Sus scrofa LDLR, Low-density lipoprotein receptor

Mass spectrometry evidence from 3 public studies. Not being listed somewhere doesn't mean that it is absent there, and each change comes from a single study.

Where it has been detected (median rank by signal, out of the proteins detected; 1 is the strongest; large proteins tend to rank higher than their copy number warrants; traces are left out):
  anterior pituitary cells  rank 340 of 6400 (1 study)
  IPEC-J2 cells (Sus scrofa with Salmonella enterica)  rank 1300 of 2100 (1 study)
  pancreatic ductal organoids  rank 3600 of 8300 (1 study)